Canis lupus RALB, RAS like proto-oncogene B

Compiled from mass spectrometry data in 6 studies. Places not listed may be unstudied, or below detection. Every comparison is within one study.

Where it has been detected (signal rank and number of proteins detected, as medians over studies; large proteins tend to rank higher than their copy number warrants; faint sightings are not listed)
• endothelial colony-forming cells	#750 of 7200 (1 study)
• MDCK cells (Canis lupus familiaris with Influenza A virus)	#870 of 1300 (1 study)

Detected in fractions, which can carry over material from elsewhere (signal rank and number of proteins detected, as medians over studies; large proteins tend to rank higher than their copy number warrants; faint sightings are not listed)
• dog uterine stromal cells, extracellular vesicles	#370 of 2200 (1 study)
• proximal colon, mucus	#780 of 3200 (1 study)
• cecum, mucus	#800 of 2700 (1 study)
• distal colon, mucus	#1000 of 3600 (1 study)

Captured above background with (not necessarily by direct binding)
• claudin 12 pull-down vs GFP alone, in anti-GFP pull-downs from MDCK-C7 cells expressing tagged human claudins or GFP: 2.2x (n=4)
• Pals1-APEX2-EGFP with H2O2 (0 min) vs no-peroxide control, in streptavidin pull-downs of APEX2 proximity-labelled proteins from MDCK-II cells: quantified only in Pals1 0 min (n=3)
• Pals1-APEX2-EGFP (0 min) vs NES-APEX2 control, in streptavidin pull-downs of APEX2 proximity-labelled proteins from MDCK-II cells: 6.5x (n=4)